Title: Rattus norvegicus LOC500183 (LOC500183 protein)

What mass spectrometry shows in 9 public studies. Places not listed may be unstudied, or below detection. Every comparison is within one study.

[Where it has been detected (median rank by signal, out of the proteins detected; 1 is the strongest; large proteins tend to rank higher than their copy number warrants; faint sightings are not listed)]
cerebrospinal fluid | rank 39 of 480 (1 study)
cochlea | rank 130 of 2000 (1 study)
visual cortex | rank 1100 of 1900 (1 study)
neurointermediate lobe of pituitary | rank 2200 of 7800 (1 study)
heart left ventricle | rank 1200 of 2000 (2 studies, 150 to 2200)
hippocampus | rank 3100 of 6800 (2 studies, 2800 to 3300)

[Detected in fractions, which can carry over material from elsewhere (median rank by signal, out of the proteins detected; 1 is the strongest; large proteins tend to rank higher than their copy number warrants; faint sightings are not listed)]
spleen, extracellular matrix extract | rank 64 of 480 (1 study)

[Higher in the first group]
4 h after 13.5 min ischemia-reperfusion vs early time point, without preconditioning, in left ventricular myocardium of adult male Sprague-Dawley rats: 1.8-fold (n=8)

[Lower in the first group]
ischemic preconditioning vs no preconditioning, 4 h after reperfusion from 13.5 min ischemia, in left ventricular myocardium of adult male Sprague-Dawley rats: 2-fold (n=8)